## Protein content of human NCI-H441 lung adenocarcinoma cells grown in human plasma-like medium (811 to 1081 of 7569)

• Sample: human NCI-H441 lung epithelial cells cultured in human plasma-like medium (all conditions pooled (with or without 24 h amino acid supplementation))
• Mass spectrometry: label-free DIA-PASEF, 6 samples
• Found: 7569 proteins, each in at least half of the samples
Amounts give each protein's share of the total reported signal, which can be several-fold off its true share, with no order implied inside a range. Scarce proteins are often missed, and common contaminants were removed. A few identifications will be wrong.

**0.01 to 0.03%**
gene	protein_name
ABCE1	ATP-binding cassette sub-family E member 1
ABCF1	ATP-binding cassette sub-family F member 1
ABHD10	Palmitoyl-protein thioesterase ABHD10, mitochondrial
ACADVL	Very long-chain specific acyl-CoA dehydrogenase, mitochondrial
ACOT13	Acyl-coenzyme A thioesterase 13
ACSL3	Fatty acid CoA ligase Acsl3
ACSL4	Long-chain-fatty-acid--CoA ligase 4
ACTL6A	Actin-like protein 6A
ACTR2	Actin-related protein 2
ADSS2	Adenylosuccinate synthetase isozyme 2
AGK	Acylglycerol kinase, mitochondrial
AHSA1	Activator of 90 kDa heat shock protein ATPase homolog 1
AIFM1	Apoptosis-inducing factor 1, mitochondrial
AIP	AH receptor-interacting protein
AK4	Adenylate kinase 4, mitochondrial
ALDH18A1	Delta-1-pyrroline-5-carboxylate synthase
ALDH1A3	Retinaldehyde dehydrogenase 3
ALDH1B1	Aldehyde dehydrogenase X, mitochondrial
ALDH7A1	Alpha-aminoadipic semialdehyde dehydrogenase
ALDH9A1	4-trimethylaminobutyraldehyde dehydrogenase
ALYREF	THO complex subunit 4
AP1G1	AP-1 complex subunit gamma-1
AP1M2	AP-1 complex subunit mu-2
AP2A1	AP-2 complex subunit alpha-1
AP2B1	AP-2 complex subunit beta
ARAP1	Arf-GAP with Rho-GAP domain, ANK repeat and PH domain-containing protein 1
ARFIP1	Arfaptin-1
ARPC5	Actin-related protein 2/3 complex subunit 5
ATL3	Atlastin-3
ATOX1	Copper transport protein ATOX1
BROX	BRO1 domain-containing protein BROX
BUB3	Mitotic checkpoint protein BUB3
C11orf68	UPF0696 protein C11orf68
CACYBP	Calcyclin-binding protein
CARHSP1	Calcium-regulated heat-stable protein 1
CCDC47	PAT complex subunit CCDC47
CCDC6	Coiled-coil domain-containing protein 6
CD2AP	CD2-associated protein
CD47	Leukocyte surface antigen CD47
CDA	Cytidine deaminase
CEACAM6	Cell adhesion molecule CEACAM6
CHMP4B	Charged multivesicular body protein 4b
CLDN3	Claudin-3
CLINT1	Clathrin interactor 1
CNN2	Calponin-2
COLGALT1	Procollagen galactosyltransferase 1
COPG1	Coatomer subunit gamma-1
COPZ1	Coatomer subunit zeta-1
CORO1A	Coronin-1A
CPOX	Oxygen-dependent coproporphyrinogen-III oxidase, mitochondrial
CPSF6	Cleavage and polyadenylation specificity factor subunit 6
CPSF7	Cleavage and polyadenylation specificity factor subunit 7
CRYZ	Quinone oxidoreductase
CTBP2	C-terminal-binding protein 2
CYB5B	Cytochrome b5 type B
DAP3	Small ribosomal subunit protein mS29
DARS2	Aspartate--tRNA ligase, mitochondrial
DCTPP1	dCTP pyrophosphatase 1
DDB1	DNA damage-binding protein 1
DDX1	ATP-dependent RNA helicase DDX1
DHRS7	Dehydrogenase/reductase SDR family member 7
DIAPH1	Protein diaphanous homolog 1
DNAJB11	DnaJ homolog subfamily B member 11
DNAJC3	DnaJ homolog subfamily C member 3
DNM2	Dynamin-2
DNPEP	Aspartyl aminopeptidase
DPM1	Dolichol-phosphate mannosyltransferase subunit 1
ECH1	Delta(3,5)-Delta(2,4)-dienoyl-CoA isomerase, mitochondrial
EEF1E1	Eukaryotic translation elongation factor 1 epsilon-1
EFTUD2	116 kDa U5 small nuclear ribonucleoprotein component
EHD1	EH domain-containing protein 1
EIF3D	Eukaryotic translation initiation factor 3 subunit D
EIF3E	Eukaryotic translation initiation factor 3 subunit E
EIF3F	Eukaryotic translation initiation factor 3 subunit F
EIF3G	Eukaryotic translation initiation factor 3 subunit G
EIF3J	Eukaryotic translation initiation factor 3 subunit J
EIF3L	Eukaryotic translation initiation factor 3 subunit L
EIF4B	Eukaryotic translation initiation factor 4B
EIF4G2	Eukaryotic translation initiation factor 4 gamma 2
EIF5	Eukaryotic translation initiation factor 5
ELOC	Elongin-C
EML4	Echinoderm microtubule-associated protein-like 4
EPCAM	Epithelial cell adhesion molecule
ERP44	Endoplasmic reticulum resident protein 44
ESD	S-formylglutathione hydrolase
ESRP1	Epithelial splicing regulatory protein 1
FABP5	Fatty acid-binding protein 5
FAH	Fumarylacetoacetase
FAM162A	Protein FAM162A
FARSA	Phenylalanine--tRNA ligase alpha subunit
FH	Fumarate hydratase, mitochondrial
FKBP4	Peptidyl-prolyl cis-trans isomerase FKBP4
FMC1	Protein FMC1 homolog
FXR1	RNA-binding protein FXR1
GALNT7	N-acetylgalactosaminyltransferase 7
GCLC	Glutamate--cysteine ligase catalytic subunit
GNB1	Guanine nucleotide-binding protein G(I)/G(S)/G(T) subunit beta-1
GNPDA1	Glucosamine-6-phosphate deaminase 1
GOLPH3	Golgi phosphoprotein 3
GORASP2	Golgi reassembly-stacking protein 2
GOSR1	Golgi SNAP receptor complex member 1
GPRC5A	Retinoic acid-induced protein 3
GRHPR	Glyoxylate reductase/hydroxypyruvate reductase
GSPT1	Eukaryotic peptide chain release factor GTP-binding subunit ERF3A
GTF2I	General transcription factor II-I
H1-10	Histone H1.10
HDLBP	Vigilin
HK1	Hexokinase-1
HK2	Hexokinase-2
HMGN1	Non-histone chromosomal protein HMG-14
HNRNPUL1	Heterogeneous nuclear ribonucleoprotein U-like protein 1
HSD17B4	Peroxisomal multifunctional enzyme type 2
HSPA4	Heat shock 70 kDa protein 4
IARS2	Isoleucine--tRNA ligase, mitochondrial
ICAM1	Intercellular adhesion molecule 1
IFT27	Intraflagellar transport protein 27 homolog
IGF2BP2	Insulin-like growth factor 2 mRNA-binding protein 2
IPO5	Importin-5
ITGA3	Integrin alpha-3
ITGB1	Integrin beta-1
KIF5B	Kinesin-1 heavy chain
KPNA4	Importin subunit alpha-3
KRT20	Keratin, type I cytoskeletal 20
LCN2	Neutrophil gelatinase-associated lipocalin
LONP1	Lon protease homolog, mitochondrial
LRATD2	Protein LRATD2
LRBA	Lipopolysaccharide-responsive and beige-like anchor protein
LRRC47	Leucine-rich repeat-containing protein 47
MAGOHB	Protein mago nashi homolog 2
MAP2K2	Dual specificity mitogen-activated protein kinase kinase 2
MAPK13	Mitogen-activated protein kinase 13
MAPK15	Mitogen-activated protein kinase 15
MAPRE1	Microtubule-associated protein RP/EB family member 1
MARCKSL1	MARCKS-related protein
MAT2B	Methionine adenosyltransferase 2 subunit beta
MCM4	DNA replication licensing factor MCM4
MOGS	Mannosyl-oligosaccharide glucosidase
MRPL12	Large ribosomal subunit protein bL12m
MRPL13	Large ribosomal subunit protein uL13m
MRPL17	Large ribosomal subunit protein bL17m
MRPL19	Large ribosomal subunit protein bL19m
MRPL22	Large ribosomal subunit protein uL22m
MRPL37	Large ribosomal subunit protein mL37
MRPL58	Large ribosomal subunit protein mL62
MRPS7	Small ribosomal subunit protein uS7m
MTHFD1L	Monofunctional C1-tetrahydrofolate synthase, mitochondrial
MYO1C	Unconventional myosin-Ic
MYO6	Unconventional myosin-VI
NAA10	N-alpha-acetyltransferase 10
NAA15	N-alpha-acetyltransferase 15, NatA auxiliary subunit
NAA50	N-alpha-acetyltransferase 50
NAPA	Alpha-soluble NSF attachment protein
NARS2	Asparaginyl-tRNA synthetase
NAT10	RNA cytidine acetyltransferase
NDRG1	Protein NDRG1
NDUFA13	NADH dehydrogenase [ubiquinone] 1 alpha subcomplex subunit 13
NDUFA2	NADH dehydrogenase [ubiquinone] 1 alpha subcomplex subunit 2
NDUFA4	Cytochrome c oxidase subunit NDUFA4
NDUFAF2	NADH dehydrogenase [ubiquinone] 1 alpha subcomplex assembly factor 2
NDUFB4	NADH dehydrogenase [ubiquinone] 1 beta subcomplex subunit 4
NDUFS3	NADH dehydrogenase [ubiquinone] iron-sulfur protein 3, mitochondrial
NHP2	H/ACA ribonucleoprotein complex subunit 2
NLN	Neurolysin, mitochondrial
NMT1	Glycylpeptide N-tetradecanoyltransferase 1
NOP56	Nucleolar protein 56
NOP58	Nucleolar protein 58
NUMA1	Nuclear mitotic apparatus protein 1
OCIAD1	OCIA domain-containing protein 1
OSTC	Oligosaccharyltransferase complex subunit OSTC
PACSIN2	Protein kinase C and casein kinase substrate in neurons protein 2
PAIP1	Polyadenylate-binding protein-interacting protein 1
PBDC1	Protein PBDC1
PCBD1	Pterin-4-alpha-carbinolamine dehydratase
PCK2	Phosphoenolpyruvate carboxykinase [GTP], mitochondrial
PCMT1	Protein-L-isoaspartate(D-aspartate) O-methyltransferase
PDCD10	Programmed cell death protein 10
PDCD6	Programmed cell death protein 6
PDCD6IP	Programmed cell death 6-interacting protein
PDLIM7	PDZ and LIM domain protein 7
PDXDC1	Pyridoxal-dependent decarboxylase domain-containing protein 1
PFKL	ATP-dependent 6-phosphofructokinase, liver type
PGAM5	Serine/threonine-protein phosphatase PGAM5, mitochondrial
PGM1	Phosphoglucomutase-1
PGRMC2	Membrane-associated progesterone receptor component 2
PIAS4	E3 SUMO-protein ligase PIAS4
PLS1	Plastin-1
POFUT1	GDP-fucose protein O-fucosyltransferase 1
POR	NADPH--cytochrome P450 reductase
PPAT	Amidophosphoribosyltransferase
PPME1	Protein phosphatase methylesterase 1
PPP1R7	Protein phosphatase 1 regulatory subunit 7
PPP3CA	Protein phosphatase 3 catalytic subunit alpha
PRPF8	Pre-mRNA-processing-splicing factor 8
PSAP	Prosaposin
PSMB3	Proteasome subunit beta type-3
PSMB7	Proteasome subunit beta type-7
PSMC4	26S proteasome regulatory subunit 6B
PSMD1	26S proteasome non-ATPase regulatory subunit 1
PSMD12	26S proteasome non-ATPase regulatory subunit 12
PSMD14	26S proteasome non-ATPase regulatory subunit 14
PSMD8	26S proteasome non-ATPase regulatory subunit 8
PSPC1	Paraspeckle component 1
PSPH	Phosphoserine phosphatase
PTPA	Serine/threonine-protein phosphatase 2A activator
RAB10	Ras-related protein Rab-10
RAB34	Ras-related protein Rab-34
RALA	Ras-related protein Ral-A
RBBP4	Histone-binding protein RBBP4
RBM14	RNA-binding protein 14
RBM39	RNA-binding protein 39
RDX	Radixin
RER1	Protein RER1
RHEB	GTP-binding protein Rheb
RPL21	Large ribosomal subunit protein eL21
RPS6KA3	Ribosomal protein S6 kinase alpha-3
RRBP1	Ribosome-binding protein 1
RRS1	Ribosome biogenesis regulatory protein homolog
RTCB	RNA-splicing ligase RtcB homolog
SAFB	Scaffold attachment factor B1
SAMM50	Sorting and assembly machinery component 50 homolog
SBDS	Ribosome maturation protein SBDS
SCCPDH	Saccharopine dehydrogenase-like oxidoreductase
SCFD1	Sec1 family domain-containing protein 1
SEC23A	Protein transport protein Sec23A
SEC24C	Protein transport protein Sec24C
SEPTIN9	Septin-9
SFTPA2/SFTPA1	Pulmonary surfactant-associated protein A2
SLC25A11	Mitochondrial 2-oxoglutarate/malate carrier protein
SLC35B2	Adenosine 3'-phospho 5'-phosphosulfate transporter 1
SMS	Spermine synthase
SNRNP200	U5 small nuclear ribonucleoprotein 200 kDa helicase
SNU13	NHP2-like protein 1
SNX2	Sorting nexin-2
SPTAN1	Spectrin alpha chain, non-erythrocytic 1
SREK1	Splicing regulatory glutamine/lysine-rich protein 1
SRP19	Signal recognition particle 19 kDa protein
SRPRB	Signal recognition particle receptor subunit beta
SRRT	Serrate RNA effector molecule homolog
SRSF11	Serine/arginine-rich splicing factor 11
STAT1	Signal transducer and activator of transcription 1-alpha/beta
STEAP4	Metalloreductase STEAP4
STRAP	Serine-threonine kinase receptor-associated protein
SUCLG2	Succinate--CoA ligase [GDP-forming] subunit beta, mitochondrial
TARDBP	TAR DNA-binding protein 43
TBCA	Tubulin-specific chaperone A
TBL1XR1	F-box-like/WD repeat-containing protein TBL1XR1
TCEA1	Transcription elongation factor A protein 1
THRAP3	Thyroid hormone receptor-associated protein 3
TIPRL	TIP41-like protein
TM9SF2	Transmembrane 9 superfamily member 2
TMEM43	Transmembrane protein 43
TMEM97	Sigma intracellular receptor 2
TMOD3	Tropomodulin-3
TNPO1	Transportin-1
TOMM70	Mitochondrial import receptor subunit TOM70
TOP2A	DNA topoisomerase 2-alpha
TP53I3	Quinone oxidoreductase PIG3
TRA2B	Transformer-2 protein homolog beta
TRIP13	Pachytene checkpoint protein 2 homolog
U2AF1	Splicing factor U2AF 35 kDa subunit
UCHL3	Ubiquitin carboxyl-terminal hydrolase isozyme L3
UFD1	Ubiquitin recognition factor in ER-associated degradation protein 1
UPF1	Regulator of nonsense transcripts 1
UQCR10	Cytochrome b-c1 complex subunit 9
UQCRC2	Cytochrome b-c1 complex subunit 2, mitochondrial
USP10	Ubiquitin carboxyl-terminal hydrolase 10
USP14	Ubiquitin carboxyl-terminal hydrolase 14
USP5	Ubiquitin carboxyl-terminal hydrolase 5
VAPB	Vesicle-associated membrane protein-associated protein B/C
VBP1	Prefoldin subunit 3
WDR77	Methylosome protein WDR77